Title: Mus musculus Naa38 (N-alpha-acetyltransferase 38, NatC auxiliary subunit) [Q9D2U5]

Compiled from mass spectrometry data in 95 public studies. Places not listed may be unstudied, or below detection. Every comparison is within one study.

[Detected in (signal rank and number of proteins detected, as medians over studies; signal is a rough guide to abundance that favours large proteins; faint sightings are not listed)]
- reticulocytes	no. 1100 of 2500 (1 study)
- Hepa 1-6 cells	no. 2300 of 6100 (2 studies, 600 to 3900)
- morula	no. 1700 of 3300 (1 study)
- hippocampal neurons	no. 2700 of 8000 (1 study)
- pancreatic epithelial cells	no. 2200 of 5400 (1 study)
- glomerulus	no. 2600 of 6300 (1 study)
- embryonic cerebral cortex	no. 2700 of 6200 (2 studies, 2600 to 2800)
- full-grown oocytes	no. 2200 of 3400 (1 study)
- spleen	no. 3400 of 8300 (2 studies, 2300 to 4600)
- embryonic fibroblasts	no. 3700 of 8800 (3 studies, 3100 to 4400)
- intestine	no. 3500 of 7800 (2 studies, 2600 to 4500)
- hepatoma cells	no. 3900 of 8600 (1 study)
- pancreatic cancer cells	no. 3500 of 7100 (1 study)
- intestinal crypts	no. 2700 of 4100 (1 study)
- spinal cord stem cell cultures	no. 3900 of 7700 (1 study)
- late 2-cell embryo	no. 3200 of 5200 (2 studies, 3000 to 3400)
- B16-F10 cells	no. 3900 of 7400 (1 study)
- CD4+ T cells	no. 3500 of 6100 (3 studies, 2400 to 5300)
- C2C12 myotubes	no. 3300 of 5300 (2 studies, 2000 to 4600)
- MII oocytes	no. 3300 of 5200 (2 studies, 3200 to 3400)
- podocytes	no. 3900 of 7400 (1 study)
- hepatocytes	no. 3500 of 5800 (2 studies, 1900 to 5000)
- right ventricle	no. 3300 of 4900 (1 study)
- liver	no. 3900 of 7000 (9 studies, middle half 3100 to 4100)
- spermatogonia	no. 3200 of 4600 (1 study)
- BV-2 cells	no. 4300 of 8100 (1 study)
- CD8+ T cells	no. 4200 of 7500 (2 studies, 3700 to 4700)
- testis	no. 4500 of 8500 (4 studies, 4000 to 5300)
- hippocampus	no. 4000 of 6500 (5 studies, 2100 to 4400)
- cerebral cortex	no. 4100 of 7000 (3 studies, 4100 to 4300)
- microglia	no. 3900 of 6300 (1 study)
- round spermatids	no. 4100 of 7000 (1 study)
- Th17 cells	no. 3900 of 6000 (1 study)
- skeletal muscle	no. 4300 of 7500 (2 studies, 3400 to 5300)
- retina	no. 4400 of 7700 (1 study)
- B cells	no. 4300 of 7500 (1 study)
- primary myoblasts	no. 3900 of 6000 (1 study)
- cortical neurons	no. 3900 of 6200 (2 studies, 3200 to 4700)
- hypothalamus	no. 4000 of 6200 (2 studies, 3900 to 4000)
- Ba/F3 cells	no. 3900 of 5700 (1 study)
- embryonic stem cells	no. 4000 of 6100 (7 studies, 2100 to 4700)
- colon	no. 4800 of 8800 (3 studies, 3600 to 5200)
- kidney	no. 4600 of 7500 (2 studies, 4200 to 5100)
- astrocytes	no. 4200 of 6100 (1 study)
- spinal cord	no. 4500 of 6900 (1 study)
- ovary	no. 4800 of 7900 (1 study)
- spermatocytes	no. 4500 of 7000 (1 study)
- IMG microglial cells	no. 4900 of 8100 (1 study)
- brain	no. 4800 of 7800 (3 studies, 3700 to 5800)
- cytotoxic T cells	no. 4600 of 6800 (3 studies, 3400 to 4700)
- lung	no. 5300 of 8800 (2 studies, 4600 to 6000)
- glomeruli	no. 5600 of 9700 (1 study)
- large intestine	no. 4900 of 7300 (1 study)
- dorsal root ganglion	no. 5400 of 8800 (2 studies, 4400 to 6400)
- blood progenitor cells	no. 5200 of 8300 (1 study)
- posterior presomitic mesoderm	no. 5200 of 7800 (1 study)

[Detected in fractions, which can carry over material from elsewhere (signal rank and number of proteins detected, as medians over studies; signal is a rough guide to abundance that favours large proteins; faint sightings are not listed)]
- kidney, nuclear extract	no. 1800 of 7200 (1 study)

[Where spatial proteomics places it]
- 60s ribosomal subunit	E14TG2a cells
- 60S ribosome	E14TG2a cells

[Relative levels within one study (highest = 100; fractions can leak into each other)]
- BV-2 cells 100, cultured microglia 26, microglia 10

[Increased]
- LPS + IL-4 stimulation vs naive [primary B cells from mouse lymph nodes, activated in culture]: 5.6× (n=3)
- activated vs naive [primary B cells from mouse lymph nodes]: 2.7× (n=3)
- LPS and IL-4 (24 h) vs naive [CD19+ B cells sorted from lymph nodes of adult C57BL/6 mice]: 3.7× (n=3)
- TLR9 ligand added vs none, in wild-type B cells stimulated with anti-IgM and anti-CD40 [splenic CD23+ B cells from mice, purified and stimulated in vitro]: 1.3× (n=4)
- Kdm5b knockout pool vs wild type, both with 50 mM ethanol for 24 h [immortalized adult-derived mouse microglial (IMG) cells]: 1.8× (n=3)
- hepatocyte-specific Atg7 knockout vs control [cytoplasmic fraction of livers from 3-month-old C57BL/6 mice]: 3×
- IL-4 and IL-33 vs untreated [cultured primary mouse mast cells]: 1.6× (n=4)
- early pachytene vs zygotene spermatocytes [sorted male germ cells from mouse testis]: 1.8× (n=3)

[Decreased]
- 4 weeks vs 1 week of age [brain of C57BL/6J mice]: 1.9× (n=9)
- Usp30 knockout vs wild type, both restimulated with anti-CD3 for 4.5 h plus cycloheximide [in vitro activated cytotoxic T lymphocytes from mouse, maintained in IL-2]: 1.5× (n=4)

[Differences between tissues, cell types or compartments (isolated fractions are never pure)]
- kidney vs liver, ZT4 [Mus musculus nuclear extract]: 4.2× higher (n=3)

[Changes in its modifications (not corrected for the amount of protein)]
- S18 phosphorylation (Q9D2U5): etoposide (0.5 µM, 4 h) vs untreated [mouse embryonic stem cells grown in SILAC medium]: 1.5× higher (n=2)
- S18 phosphorylation (Q9D2U5): high KCl (56 mM, 5 min) vs low KCl (5.6 mM, 5 min) [cultured hippocampal neurons from mouse embryos (DIV21)]: 1.8× lower (n=4)
- S22 and/or S25 phosphorylation (Q9D2U5): 450 mOsm/l medium vs 350 mOsm/l control, both at 37 °C [quiescent primary lung fibroblasts from mice, grown to confluence in culture]: 1.6× lower (n=2)
- S25 phosphorylation (Q9D2U5): 4OHT induction of cRAF-ErT2 (2 h) vs non-induced, both with DMSO [Erk1-knockout, Erk2-null mouse embryonic stem cells expressing analogue-sensitive Erk2 Q103A and inducible cRAF-ErT2]: 5.2× lower (n=3)
- S29 phosphorylation (Q9D2U5): JAK2 V617F vs wild-type JAK2, both untreated [mouse Ba/F3 pro-B cells expressing JAK2]: 2.8× lower (n=4)
- S29 phosphorylation (Q9D2U5): EPO vs untreated, wild-type JAK2 [mouse Ba/F3 pro-B cells expressing JAK2]: 1.9× lower (n=4)
- S29 phosphorylation (Q9D2U5): 4OHT induction of cRAF-ErT2 (2 h) vs non-induced, both with DMSO [Erk1-knockout, Erk2-null mouse embryonic stem cells expressing analogue-sensitive Erk2 Q103A and inducible cRAF-ErT2]: 7.3× lower (n=3)
- S29 phosphorylation (Q9D2U5): enalapril and metoprolol vs saline, in sham-operated mice [left ventricle tissue of adult mice]: 3.3× higher (n=6)
- S29 phosphorylation (Q9D2U5): 450 mOsm/l medium vs 350 mOsm/l control, both at 37 °C [quiescent primary lung fibroblasts from mice, grown to confluence in culture]: 1.7× lower (n=2)